**Negative-mode lipid profile of the medulla in 3-week-old C57BL/6NCrl mice [1-165 of 331]**

The medulla oblongata, a heavily myelinated hindbrain region, was dissected from PBS-perfused male and female C57BL/6NCrl mice at 3 weeks of age. Lipids from a methanol/MTBE extraction were analysed by reversed-phase LC-MS in negative ion mode.

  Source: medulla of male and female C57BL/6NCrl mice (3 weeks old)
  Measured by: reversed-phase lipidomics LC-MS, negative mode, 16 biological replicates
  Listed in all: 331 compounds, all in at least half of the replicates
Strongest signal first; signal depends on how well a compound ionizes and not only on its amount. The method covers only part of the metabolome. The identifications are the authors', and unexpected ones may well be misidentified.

  FA 18:0
  GlcCer 18:1;O2/24:1
  PE 18:0_22:6
  Arachidonic acid
  PI 18:0_20:4
  PE 18:0_20:4
  Cer 36:1;O2
  PE P-34:1 or PE O-34:2
  PE P-36:1 or PE O-36:2
  PE P-40:6 or PE O-40:7
  PE P-36:2 or PE O-36:3
  PE O-36:3 or PE P-36:2
  PC 34:1
  PS 18:0_22:6
  PE O-38:2 or PE P-38:1
  Cer 42:2;O2
  PE O-38:6 or PE P-38:5
  PS 18:0_18:1
  GlcCer 18:1;O2/22:0
  PE 18:1_18:1
  PE P-38:4 or PE O-38:5
  Docosahexaenoic acid
  PE 18:0_18:1
  PE O-38:5 or PE P-38:4
  PI 16:0_18:1
  PE 18:1_20:4
  PE O-38:3 or PE P-38:2
  Cer 38:1;O2
  PE 18:0_22:4
  PE 16:0_18:1
  PE O-40:6 or PE P-40:5
  PS 18:1_18:1
  PC 38:6
  PI 16:0_20:4
  PE O-36:5 or PE P-36:4
  PE O-40:8 or PE P-40:7
  SM 42:2;O2
  PG 16:0_18:1
  PS 18:0_20:4
  FA 20:1
  PI 18:1_20:4
  PI 18:0_22:6
  PE 18:1_22:6
  PC 36:2
  PE 18:1_20:1
  PC O-34:2
  PC 36:4
  PE 18:0_20:1
  PE O-40:2 or PE P-40:1
  FA 24:0
  PI 16:0_22:6
  PE O-40:3 or PE P-40:2
  PE 18:0_20:2
  PE O-38:1 or PE P-38:0
  PI 18:0_22:4
  PI 16:0_16:1
  FA 22:4
  PI 14:0_16:0
  PS 22:4_22:6
  PE P-38:3 or PE O-38:4
  PC 38:4
  PE O-18:0_20:4
  PE 18:1_22:4
  Cer 42:1;O2
  Nervonic acid
  PS 18:0_20:1
  PE O-36:1 or PE P-36:0
  PE O-18:0_20:1
  PE O-34:3 or PE P-34:2
  PE O-18:0_18:1
  PE O-34:1 or PE P-34:0
  PG 16:0_16:0
  Behenic acid
  PS 22:6_22:6
  PS 18:0_20:3
  GlcCer 38:1;O2
  PC 34:2
  Arachidic acid
  Dihomo-gamma-linolenic acid
  FA 18:2
  Linoleic acid
  Erucic acid
  PE 18:0_22:5
  PE 16:0_22:4
  PI 18:0_18:1
  PE O-16:0_20:4
  PE O-16:0_18:1
  PC O-34:1
  PE P-40:5 or PE O-40:6
  PS 16:0_18:1
  Palmitoleic acid
  SM 38:1;O2
  PE 20:3_20:4
  PC 38:2
  PE O-36:2 or PE P-36:1
  PS 22:0_18:1
  PS 18:1_20:1
  PE O-40:7 or PE P-40:6
  PE O-39:7 or PE P-39:6
  OxPS 18:0_20:5+3O
  PE 20:1_20:4
  SM 40:1;O2
  PI 16:0_18:2
  Margaric acid
  FA 9:0
  FA 26:1
  PE O-42:6 or PE P-42:5
  GlcCer 41:1;O2
  PE O-42:7 or PE P-42:6
  PA 16:0_18:1
  PI 16:0_20:1
  Cer 40:2;O2
  PE O-32:1 or PE P-32:0
  PE O-42:5 or PE P-42:4
  FA 20:2
  PE O-40:4 or PE P-40:3
  LPE 22:6
  PE 24:0_18:1
  PE O-40:5 or PE P-40:4
  OxPE 18:1_20:3+1O
  PS 18:0_22:5
  PG 22:6_22:6
  PE O-18:0_22:4
  PE O-42:3 or PE P-42:2
  Pentadecylic acid
  PI 16:0_16:0
  Cer 34:1;O2
  Capric acid
  PE P-40:4 or PE O-40:5
  Cer 40:0;O2
  PE 18:1_22:1
  PG 18:0_18:1
  PE O-18:0_20:0
  Cerotic acid
  LPC 18:0
  PG 18:0_20:4
  PS 24:0_18:1
  PE O-32:2 or PE P-32:1
  PE 22:6_24:6
  PS 18:1_22:1
  PE 18:0_22:1
  PE O-35:2 or PE P-35:1
  PE O-18:0_22:1
  PE O-38:7 or PE P-38:6
  PE 18:1_20:2 or PE 20:1_18:2
  PE 18:2_20:4
  PE O-16:0_20:0
  PE O-42:2 or PE P-42:1
  SM 36:2;O2
  PE O-38:4 or PE P-38:3
  PE O-40:1 or PE P-40:0
  PE O-40:9 or PE P-40:8
  PC 38:3
  PG 18:1_18:1
  PS 18:1_20:3
  PI 18:1_22:6
  PE O-16:0_22:4
  PS 40:7
  FA 23:0
  PI 18:0_18:2
  PG 18:0_22:6
  PS 15:1_18:1
  PE 20:4_22:4
  LPE 20:4
  PE 17:0_22:6

The hexosylceramide annotated as GlcCer 18:1;O2/24:1 ranks near the top. This method cannot tell glucosyl from galactosyl ceramide, and in brain this signal is largely the myelin lipid galactosylceramide. Plasmalogen PE species such as PE P-34:1, P-36:1 and P-36:2 are also prominent, another feature of myelin.